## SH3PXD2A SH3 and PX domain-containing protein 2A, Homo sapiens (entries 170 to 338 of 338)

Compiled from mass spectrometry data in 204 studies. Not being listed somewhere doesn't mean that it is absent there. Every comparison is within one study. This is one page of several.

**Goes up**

- day 14 of neuronal differentiation vs undifferentiated iPSCs, in human KOLF2.1J iPSCs differentiated into neurons in culture: 9.8x (n=5); this study has 2 more such comparisons
- chronic BRAF-inhibitor resistant vs parental, both DMSO-treated, in human K029A melanoma cells: 2.6x (n=3)
- differentiation day 2 (48 h) vs proliferating myoblasts (day -1), in immortalized human KM155C25 skeletal muscle satellite cells: 1.4x (n=3)
- differentiation day 3 (72 h) vs proliferating myoblasts (day -1), in immortalized human KM155C25 skeletal muscle satellite cells: 1.8x (n=3)
- differentiation day 4 (96 h) vs proliferating myoblasts (day -1), in immortalized human KM155C25 skeletal muscle satellite cells: 2x (n=3)
- day 15 of differentiation vs day 0, wild type, in human LUHMES cells differentiated towards neurons in culture: quantified only in WT day 15 (n=3)
- TGFb vs serum-free medium alone, in human LX2 hepatic stellate cells: 2.5x (n=3)
- TGF-β1 vs untreated, in human LX-2 hepatic stellate cell line lysates: 2.4x (n=6)
- TGF-β1 vs untreated, in conditioned medium of human LX-2 hepatic stellate cell line: 1.6x (n=4)
- day 120 vs day 40 in hSYN1::dTomato+ neurons, in hSYN1::dTomato-positive cells FACS-sorted from telencephalic organoids grown from human H9 dual reporter stem cells: 1.7x (n=3)
- ATG9A knockout vs sgGAL4 control, in human OVCAR-8 ovarian cancer cells: 1.8x (n=3)
- CTCF degradation by IAA (48 h) vs untreated, in human SEM B-cell acute lymphoblastic leukemia cells carrying an auxin-inducible degron on CTCF: 1.3x (n=3)
- 10 µM TBBPS vs DMSO (4 days), in in vitro differentiated human SGBS adipocytes: 1.6x (n=4)
- 10 µM TBBPS vs DMSO (8 days), in in vitro differentiated human SGBS adipocytes: 1.7x (n=4)
- differentiated vs undifferentiated, wild type, in human SH-SY5Y neuroblastoma cells: 4.7x (n=3)
- FT671 vs DMSO, undifferentiated, in human SH-SY5Y neuroblastoma cells: 1.6x (n=3)
- DOT1L inhibitor plus EZH2 inhibitor vs DMSO, in human SU-DHL-6 diffuse large B cell lymphoma cells: 2.2x (n=4)
- prostratin vs untreated, in human U1 promonocytic cells latently infected with HIV-1: 2.9x (n=3)
- DON vs untreated, in human U1 promonocytic cells latently infected with HIV-1: 1.8x (n=3)
- DON plus prostratin vs untreated, in human U1 promonocytic cells latently infected with HIV-1: 1.8x (n=3)
- temozolomide for 3 days vs untreated, in human U251 glioblastoma cells under continuous temozolomide treatment: 4.4x (n=5)
- temozolomide for 6 days vs untreated, in human U251 glioblastoma cells under continuous temozolomide treatment: 6.7x (n=5)
- temozolomide for 10 days vs untreated, in human U251 glioblastoma cells under continuous temozolomide treatment: 3.3x (n=5)
- temozolomide for 13 days vs untreated, in human U251 glioblastoma cells under continuous temozolomide treatment: 2.3x (n=5)
- aging vs control, in human WI-38 fibroblast cells: 1.4x

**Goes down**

- 22Rv1 prostate cancer cells vs benign RWPE-1 cells, both in MEM, in human 22Rv1 prostate cancer cells vs human RWPE-1 benign prostate epithelial cells: quantified only in RWPE-1 MEM (n=3)
- CR-1-31-B (10 nM, 36 h) vs DMSO, in BRAF-inhibitor-resistant human A375R melanoma cells selected with PLX4032: 1.5x (n=4)
- doxycycline-induced EWSR1-FLI1 knockdown vs untreated, in human A673 Ewing sarcoma cells with doxycycline-inducible EWSR1-FLI1 shRNA: 2.2x (n=3)
- doxycycline-induced EWSR1-FLI1 knockdown vs untreated, in human CHLA-10 Ewing sarcoma cells with doxycycline-inducible EWSR1-FLI1 shRNA: 1.8x (n=3)
- covalent PIN1 inhibitor CL41 vs DMSO, in cultured human cells: 1.3x (n=2)
- covalent PIN1 inhibitor CL71 vs DMSO, in cultured human cells: 1.3x (n=2)
- doxycycline-induced EWSR1-FLI1 knockdown vs untreated, in human EW-7 Ewing sarcoma cells with doxycycline-inducible EWSR1-FLI1 shRNA: 1.7x (n=3)
- HCMV infection (72 h) vs mock, in wild-type cells, in human HFF-1 foreskin fibroblasts: 1.5x (n=4)
- vaccinia virus 12 h vs 18 h mock, in human HFFF-TERT fibroblasts: 1.3x (n=3)
- vaccinia virus 18 h vs 18 h mock, in human HFFF-TERT fibroblasts: 1.4x (n=3)
- CD44 siRNA knockdown vs control, in human Hs578T breast cancer cells: 1.7x (n=3)
- iPSC 201B7 vs parental dermal fibroblasts, in human induced pluripotent stem cells 201B7 vs human dermal fibroblasts HDF1388 in culture: 5.4x (n=3)
- lesional psoriasis skin vs healthy control skin, in laser-microdissected inner epidermis (excluding stratum corneum) of human skin biopsies: 1.6x (n=8)
- hepatocellular carcinoma tumor vs adjacent non-tumor tissue, in liver tissue from patients with hepatocellular carcinoma: 4x (n=124)
- LNCaP prostate cancer cells vs benign RWPE-1 cells, both in MEM, in human LNCaP prostate cancer cells vs human RWPE-1 benign prostate epithelial cells: quantified only in RWPE-1 MEM (n=3)
- CASP3 shRNA vs scrambled shRNA, 3 days after transduction, in human MDA-MB-231 breast cancer cells: 1.4x (n=2)
- CD44 siRNA knockdown vs control, in human MDA-MB-468 breast cancer cells: 1.4x (n=3)
- palbociclib (24 h) vs DMSO, in human MM.1S multiple myeloma cells: 1.4x (n=2)
- YKL-06-102 (24 h) vs DMSO, in human MM.1S multiple myeloma cells: 1.6x (n=2)
- ALKAL2 with lorlatinib vs ALKAL2 alone, 24 h, in human NB1 neuroblastoma cells: 1.5x (n=2)
- RMC-7977 (24 h) vs DMSO, in human PANC-1 pancreatic cancer cells: 1.9x (n=3)
- RMC-7977 (168 h) vs DMSO, in human PANC-1 pancreatic cancer cells: 7.3x (n=3)
- PC3 prostate cancer cells vs benign RWPE-1 cells, both in MEM, in human PC3 prostate cancer cells vs human RWPE-1 benign prostate epithelial cells: 2.8x (n=3)
- heterozygous USP7 knockout vs wild type, differentiated, in human SH-SY5Y neuroblastoma cells: 1.9x (n=3)
- doxycycline-induced EWSR1-FLI1 knockdown vs untreated, in human SK-ES-1 Ewing sarcoma cells with doxycycline-inducible EWSR1-FLI1 shRNA: 1.7x (n=3)
- 2% DMSO vs N2B27 medium without DMSO, in human naive pluripotent stem cells differentiated in 2D culture toward trophectoderm: 1.7x

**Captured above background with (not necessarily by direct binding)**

- LNA phosphorothioate SSO pull-down vs beads alone, in streptavidin bead pull-downs from lysates of differentiated human KM571 muscle cells: quantified only in LNA SSO (n=3)
- 2'MOE phosphorothioate SSO pull-down vs beads alone, in streptavidin bead pull-downs from lysates of differentiated human KM571 muscle cells: quantified only in 2'MOE SSO (n=3)
- tcDNA phosphorothioate SSO pull-down vs beads alone, in streptavidin bead pull-downs from lysates of differentiated human KM571 muscle cells: quantified only in tcDNA SSO (n=3)
- tcDNA TSB-C1 pull-down vs beads alone, in streptavidin bead pull-downs from lysates of differentiated human KM571 muscle cells: quantified only in tcDNA TSB-C1 (n=3)
- tcDNA TSB-T3 pull-down vs beads alone, in streptavidin bead pull-downs from lysates of differentiated human KM571 muscle cells: quantified only in tcDNA TSB-T3 (n=3)
- LYN-miniTurbo pull-down vs GFP-miniTurbo, both DMSO, in streptavidin pull-downs of miniTurbo proximity labelling in human Flp-In T-REx 293 cells: 4.8x (n=3)

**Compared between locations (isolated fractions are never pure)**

- cultured fibroblasts vs cultured keratinocytes, in Homo sapiens: 12x lower (n=5)
- fibroblasts vs iPSCs, in Homo sapiens: 5.8x higher (n=3)
- foreskin fibroblasts vs H9 embryonic stem cells, in Homo sapiens: 3.1x higher (n=3)
- foreskin fibroblasts vs HS980 embryonic stem cells, in Homo sapiens: 3.4x higher (n=3)
- tumor cell regions vs cancer-associated fibroblast regions, in Homo sapiens: 2.5x lower (n=3)
- hepatic stellate cells vs hepatocytes, in Homo sapiens: quantified only in Stellate cells (n=3)
- fibroblast-like synoviocytes vs mesenchymal stromal cells, in Homo sapiens: 12x lower (n=5)

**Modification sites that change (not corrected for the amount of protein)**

- S1002 phosphorylation (Q5TCZ1): CRP-XL (10 µg/ml, 5 min) vs resting, in washed blood platelets from healthy adult volunteers: 2x higher (n=5)
- S1002 phosphorylation (Q5TCZ1): 10% serum (10 min) vs untreated, in human HaCaT cells: 1.9x higher (n=4)
- S1016 phosphorylation (Q5TCZ1): 30 min anti-IgM stimulation vs unstimulated, both with DMSO solvent, in human BL-2 Burkitt lymphoma cells: 1.6x higher (n=2)
- S1016 phosphorylation (Q5TCZ1): 14H SGK inhibitor vs DMSO, both with IGF1, in human HEK293 cells: 1.5x higher (n=3)
- S1016 phosphorylation (Q5TCZ1): MK2206 Akt inhibitor vs DMSO, both with IGF1, in human HEK293 cells: 2.1x lower (n=3)
- S1016 phosphorylation (Q5TCZ1): monkeypox virus infection (12 h) vs mock, in human foreskin fibroblast HFF-1 cells: 4.5x higher (n=5)
- S1016 phosphorylation (Q5TCZ1): monkeypox virus infection (24 h) vs mock, in human foreskin fibroblast HFF-1 cells: 2.1x higher (n=5)
- S1016 phosphorylation (Q5TCZ1): 2 µM rosiglitazone vs solvent control, in differentiated human SGBS adipocytes at day 12: quantified only in rosiglitazone (n=4)
- S1016 phosphorylation (Q5TCZ1): differentiated adipocytes (solvent) vs preadipocytes, in differentiated human SGBS adipocytes at day 12 vs human SGBS preadipocytes: quantified only in preadipocytes (n=4)
- S1017 phosphorylation (Q5TCZ1): MRTX1257 (72 h) vs DMSO, in human NCI-H358 lung cancer cells: 2.2x lower (n=4)
- S1017 phosphorylation (Q5TCZ1): monkeypox virus infection (12 h) vs mock, in human foreskin fibroblast HFF-1 cells: 4.5x higher (n=5)
- S1017 phosphorylation (Q5TCZ1): monkeypox virus infection (24 h) vs mock, in human foreskin fibroblast HFF-1 cells: 1.6x higher (n=5)
- S1017 phosphorylation (Q5TCZ1): 2 µM rosiglitazone vs solvent control, in differentiated human SGBS adipocytes at day 12: quantified only in rosiglitazone (n=4)
- S1017 phosphorylation (Q5TCZ1): differentiated adipocytes (solvent) vs preadipocytes, in differentiated human SGBS adipocytes at day 12 vs human SGBS preadipocytes: quantified only in preadipocytes (n=4)
- S1019 phosphorylation (Q5TCZ1): 14H SGK inhibitor vs DMSO, both with IGF1, in human HEK293 cells: 1.5x higher (n=3)
- S1019 phosphorylation (Q5TCZ1): MK2206 Akt inhibitor vs DMSO, both with IGF1, in human HEK293 cells: 2.2x lower (n=3)
- S1038 phosphorylation (Q5TCZ1): CRP-XL (10 µg/ml, 5 min) vs resting, in washed blood platelets from healthy adult volunteers: 1.6x higher (n=5)
- S1038 phosphorylation (Q5TCZ1): 10% serum (10 min) vs untreated, in human BT-474 cells: 2.2x lower (n=4)
- S1038 phosphorylation (Q5TCZ1): 10% serum (10 min) vs untreated, in human HaCaT cells: 2.7x higher (n=4)
- S1038 phosphorylation (Q5TCZ1): monkeypox virus infection (12 h) vs mock, in human foreskin fibroblast HFF-1 cells: 1.7x higher (n=5)
- S1038 phosphorylation (Q5TCZ1): monkeypox virus infection (24 h) vs mock, in human foreskin fibroblast HFF-1 cells: 1.6x higher (n=5)
- S1038 phosphorylation (Q5TCZ1): 2 µM rosiglitazone vs solvent control, in differentiated human SGBS adipocytes at day 12: 7.6x higher (n=4)
- S1038 phosphorylation (Q5TCZ1): differentiated adipocytes (solvent) vs preadipocytes, in differentiated human SGBS adipocytes at day 12 vs human SGBS preadipocytes: 16x lower (n=4)
- S1043 phosphorylation (Q5TCZ1): 10% serum (10 min) vs untreated, in human cardiac myocytes (HCM) in culture: 9.9x lower (n=4)
- S1043 phosphorylation (Q5TCZ1): 10% serum (10 min) vs untreated, in human HaCaT cells: 8.1x lower (n=4)
- S1043 phosphorylation (Q5TCZ1): 10% serum (10 min) vs untreated, in human HepG2 cells: 1.8x lower (n=4)
- S1043 phosphorylation (Q5TCZ1): 10% serum (10 min) vs untreated, in human ML-1 cells: 23x lower (n=4)
- S1052 phosphorylation (Q5TCZ1): monkeypox virus infection (24 h) vs mock, in human foreskin fibroblast HFF-1 cells: 1.7x lower (n=5)
- S1052 phosphorylation (Q5TCZ1): 2 µM rosiglitazone vs solvent control, in differentiated human SGBS adipocytes at day 12: 1.6x lower (n=4)
- S1056 phosphorylation (Q5TCZ1): 10% serum (10 min) vs untreated, in human cardiac myocytes (HCM) in culture: 1.6x higher (n=4)
- S1056 phosphorylation (Q5TCZ1): MRTX1257 (24 h) vs DMSO, in human NCI-H358 lung cancer cells: 2x lower (n=4)
- S1056 phosphorylation (Q5TCZ1): monkeypox virus infection (24 h) vs mock, in human foreskin fibroblast HFF-1 cells: 1.7x lower (n=5)
- S1056 phosphorylation (Q5TCZ1): 500 nM HSND80 (4 h) vs DMSO, in human MDA-MB-231 breast cancer cells: 1.7x lower (n=4)
- S1056 phosphorylation (Q5TCZ1): 500 nM HSND80 (24 h) vs DMSO, in human MDA-MB-231 breast cancer cells: 2.4x lower (n=4)
- S1056 phosphorylation (Q5TCZ1): 2 µM rosiglitazone vs solvent control, in differentiated human SGBS adipocytes at day 12: 1.6x lower (n=4)
- S333 phosphorylation (H0Y507): VEGFA (5 min) vs untreated, in human coronary artery endothelial cells in culture: 1.9x lower (n=4)
- S333 phosphorylation (H0Y507): VEGFA (15 min) vs untreated, in human coronary artery endothelial cells in culture: 2.1x lower (n=4)
- S333 phosphorylation (H0Y507): 4 days vs 0 min of differentiation, in human pluripotent stem cells differentiating into cerebral organoids: 1.7x lower (n=4)
- S333 phosphorylation (H0Y507): 8 days vs 0 min of differentiation, in human pluripotent stem cells differentiating into cerebral organoids: 1.7x lower (n=4)
- S348 phosphorylation (H0Y507): DYRK1A(WT)-SFB overexpression vs parental, in human RPE-1 retinal pigment epithelial cells: 1.5x lower (n=4)
- S348 phosphorylation (H0Y507): 10 µM L41 (72 h) vs untreated, in human U251 glioblastoma cells: 1.5x lower (n=4)
- S406 phosphorylation (Q5TCZ1): 10% serum (10 min) vs untreated, in human cardiac myocytes (HCM) in culture: 3.8x lower (n=4)
- S406 phosphorylation (Q5TCZ1): 10% serum (10 min) vs untreated, in human HaCaT cells: 5.5x lower (n=4)
- S406 phosphorylation (Q5TCZ1): 14H SGK inhibitor vs DMSO, both with IGF1, in human HEK293 cells: 1.4x lower (n=3)
- S406 phosphorylation (Q5TCZ1): glucagon vs vehicle, in human hepatocellular carcinoma cells, phosphopeptide-enriched: 2.6x lower (n=4)
- S406 phosphorylation (Q5TCZ1): 10% serum (10 min) vs untreated, in human ML-1 cells: 2.5x lower (n=4)
- S420 phosphorylation (Q5TCZ1): CRP-XL (10 µg/ml, 5 min) vs resting, in washed blood platelets from healthy adult volunteers: 1.7x lower (n=5)
- S421 phosphorylation (Q5TCZ1): 500 nM HSND80 (24 h) vs DMSO, in human MDA-MB-231 breast cancer cells: 2.2x lower (n=4)
- S421 phosphorylation (Q5TCZ1): vvDD-IL2 vaccinia virus infection vs mock, in human PANC-1 pancreatic carcinoma cells: 1.4x lower (n=4)
- S421 phosphorylation (Q5TCZ1): USP7 inhibitor (2 h) vs untreated, in human retinal pigment epithelial cells: 2.1x lower (n=3)
- S421 phosphorylation (Q5TCZ1): USP7 inhibitor (4 h) vs untreated, in human retinal pigment epithelial cells: 1.9x lower (n=2)
- S421 phosphorylation (Q5TCZ1): DYRK1B-SFB overexpression (doxycycline, 36 h) vs DYRK1B control line, in human RPE1 epithelial cells: 1.3x lower (n=2)
- S421 phosphorylation (Q5TCZ1): 2 µM rosiglitazone vs solvent control, in differentiated human SGBS adipocytes at day 12: 1.6x lower (n=4)
- S421 phosphorylation (Q5TCZ1): differentiated adipocytes (solvent) vs preadipocytes, in differentiated human SGBS adipocytes at day 12 vs human SGBS preadipocytes: 35x lower (n=4)
- S474 phosphorylation (H0Y507): DYRK1A(WT)-SFB overexpression vs parental, in human RPE-1 retinal pigment epithelial cells: 1.3x lower (n=4)
- S474 phosphorylation (H0Y507): SCF (8 min) vs untreated, in human skin-derived mast cells cultured from skin: quantified only in SCF 8 min (n=3)
- S474 phosphorylation (H0Y507): SCF (8 min) vs untreated, in human skin-derived mast cells cultured from foreskin tissue: quantified only in SCF 8 min (n=3)
- S474 phosphorylation (H0Y507): 4 days vs 0 min of differentiation, in human pluripotent stem cells differentiating into cerebral organoids: 1.4x lower (n=4)
- S520 and/or S523 phosphorylation (H0Y507): 10 µM L41 (72 h) vs untreated, in human U251 glioblastoma cells: 1.7x lower (n=4)
- S547 phosphorylation (Q5TCZ1): MRTX1257 (24 h) vs DMSO, in human NCI-H358 lung cancer cells: 2.4x lower (n=4)
- S547 phosphorylation (Q5TCZ1): MRTX1257 (72 h) vs DMSO, in human NCI-H358 lung cancer cells: 2.6x lower (n=4)
- S547 phosphorylation (Q5TCZ1): MRTX1257 (24 h) vs DMSO, in human MIA PaCa-2 pancreatic cancer cells: 1.6x lower (n=4)
- S547 phosphorylation (Q5TCZ1): differentiated adipocytes (solvent) vs preadipocytes, in differentiated human SGBS adipocytes at day 12 vs human SGBS preadipocytes: 5.8x lower (n=4)
- S547 phosphorylation (Q5TCZ1): MRTX1257 (24 h) vs DMSO, in human SW837 colorectal cancer cells: 1.6x lower (n=4)
- S567 phosphorylation (Q5TCZ1): 2 µM rosiglitazone vs solvent control, in differentiated human SGBS adipocytes at day 12: 1.9x higher (n=4)
- S593 phosphorylation (Q5TCZ1): 10% serum (10 min) vs untreated, in human HaCaT cells: 1.8x lower (n=4)
- S639 phosphorylation (Q5TCZ1): 2 µM rosiglitazone vs solvent control, in differentiated human SGBS adipocytes at day 12: quantified only in rosiglitazone (n=4)
- S639 phosphorylation (Q5TCZ1): differentiated adipocytes (solvent) vs preadipocytes, in differentiated human SGBS adipocytes at day 12 vs human SGBS preadipocytes: quantified only in preadipocytes (n=4)
- S644 phosphorylation (Q5TCZ1): USP7 inhibitor (4 h) vs untreated, in human retinal pigment epithelial cells: 1.7x lower (n=2)
- S644 phosphorylation (Q5TCZ1): okadaic acid vs untreated, in human retinal pigment epithelial cells: 2x lower (n=3)
- S644 phosphorylation (Q5TCZ1): 2 µM rosiglitazone vs solvent control, in differentiated human SGBS adipocytes at day 12: 2x higher (n=4)
- S644 phosphorylation (Q5TCZ1): differentiated adipocytes (solvent) vs preadipocytes, in differentiated human SGBS adipocytes at day 12 vs human SGBS preadipocytes: 2.1x lower (n=4)
- S651 phosphorylation (Q5TCZ1): 10% serum (10 min) vs untreated, in human cardiac myocytes (HCM) in culture: 28x lower (n=4)
- S651 phosphorylation (Q5TCZ1): 10% serum (10 min) vs untreated, in human ML-1 cells: 2.1x lower (n=4)
- S651 phosphorylation (Q5TCZ1): okadaic acid vs untreated, in human retinal pigment epithelial cells: 2.1x higher (n=3)
- S651 phosphorylation (Q5TCZ1): 2 µM rosiglitazone vs solvent control, in differentiated human SGBS adipocytes at day 12: 1.9x lower (n=4)
- S694 phosphorylation (H0Y507): DYRK1A(WT)-SFB overexpression vs parental, in human RPE-1 retinal pigment epithelial cells: 2.1x lower (n=4)
- S694 phosphorylation (H0Y507): kinase-dead DYRK1A(K188R)-SFB vs wild-type DYRK1A-SFB overexpression, in human RPE-1 retinal pigment epithelial cells: 1.6x higher (n=4)
- S696 phosphorylation (H0Y507): 8 days vs 0 min of differentiation, in human pluripotent stem cells differentiating into cerebral organoids: 2x lower (n=4)
- S724 phosphorylation (Q5TCZ1): MRTX1257 (72 h) vs DMSO, in human NCI-H358 lung cancer cells: 1.5x lower (n=4)
- S724 phosphorylation (Q5TCZ1): okadaic acid vs untreated, in human retinal pigment epithelial cells: 1.3x higher (n=3)
- S724 and/or T731 phosphorylation (Q5TCZ1): monkeypox virus infection (12 h) vs mock, in human foreskin fibroblast HFF-1 cells: 1.9x lower (n=5)
- S727 phosphorylation (H0Y507): kinase-dead DYRK1A(K188R)-SFB vs wild-type DYRK1A-SFB overexpression, in human RPE-1 retinal pigment epithelial cells: 1.4x higher (n=4)
- S767 phosphorylation (Q5TCZ1): 2 µM rosiglitazone vs solvent control, in differentiated human SGBS adipocytes at day 12: 2.5x higher (n=4)
- S795 phosphorylation (Q5TCZ1): CRP-XL (10 µg/ml, 5 min) vs resting, in washed blood platelets from healthy adult volunteers: 1.7x higher (n=5)
- S797 phosphorylation (Q5TCZ1): 10% serum (10 min) vs untreated, in human cardiac myocytes (HCM) in culture: 3.2x higher (n=4)
- S797 phosphorylation (Q5TCZ1): GLP-1 (100 nM) vs buffer with 10 mM glucose, in human pancreatic islets from an organ donor: 10x higher (n=4)
- S800 phosphorylation (Q5TCZ1): 10% serum (10 min) vs untreated, in human DLD-1 cells: 2.4x lower (n=4)
- S800 phosphorylation (Q5TCZ1): 10% serum (10 min) vs untreated, in human MIA PaCa-2 cells: 49x lower (n=4)
- S818 phosphorylation (Q5TCZ1): CRP-XL (10 µg/ml, 5 min) vs resting, in washed blood platelets from healthy adult volunteers: 1.4x higher (n=5)
- S819 phosphorylation (Q5TCZ1): 10% serum (10 min) vs untreated, in human HepG2 cells: 160x higher (n=4)
- S819 phosphorylation (Q5TCZ1): 2 µM rosiglitazone vs solvent control, in differentiated human SGBS adipocytes at day 12: 1.9x higher (n=4)
- S819 phosphorylation (Q5TCZ1): differentiated adipocytes (solvent) vs preadipocytes, in differentiated human SGBS adipocytes at day 12 vs human SGBS preadipocytes: 4.6x lower (n=4)
- S820 phosphorylation (Q5TCZ1): 10% serum (10 min) vs untreated, in human MIA PaCa-2 cells: 170x higher (n=4)
- S820 phosphorylation (Q5TCZ1): differentiated adipocytes (solvent) vs preadipocytes, in differentiated human SGBS adipocytes at day 12 vs human SGBS preadipocytes: 5.6x lower (n=4)
- S929 phosphorylation (H0Y507): DYRK1A(WT)-SFB overexpression vs parental, in human RPE-1 retinal pigment epithelial cells: 1.6x lower (n=4)
- S929 phosphorylation (H0Y507): kinase-dead DYRK1A(K188R)-SFB vs wild-type DYRK1A-SFB overexpression, in human RPE-1 retinal pigment epithelial cells: 1.3x higher (n=4)
- S944 phosphorylation (H0Y507): DYRK1A(WT)-SFB overexpression vs parental, in human RPE-1 retinal pigment epithelial cells: 1.5x lower (n=4)
- S944 phosphorylation (H0Y507): kinase-dead DYRK1A(K188R)-SFB vs wild-type DYRK1A-SFB overexpression, in human RPE-1 retinal pigment epithelial cells: 1.3x higher (n=4)
- S965 phosphorylation (H0Y507): DYRK1A(WT)-SFB overexpression vs parental, in human RPE-1 retinal pigment epithelial cells: 1.4x lower (n=4)
- T256 phosphorylation (Q5TCZ1): vvDD-IL2 vaccinia virus infection vs mock, in human PANC-1 pancreatic carcinoma cells: 2.1x lower (n=4)
- T514 and/or S515 phosphorylation (Q5TCZ1): differentiated adipocytes (solvent) vs preadipocytes, in differentiated human SGBS adipocytes at day 12 vs human SGBS preadipocytes: 12x higher (n=4)
- T658 phosphorylation (H0Y507): 1 day vs 0 min of differentiation, in human pluripotent stem cells differentiating into cerebral organoids: 1.4x lower (n=4)
- T658 phosphorylation (H0Y507): 4 days vs 0 min of differentiation, in human pluripotent stem cells differentiating into cerebral organoids: 3x lower (n=4)
- T658 phosphorylation (H0Y507): 8 days vs 0 min of differentiation, in human pluripotent stem cells differentiating into cerebral organoids: 2.8x lower (n=4)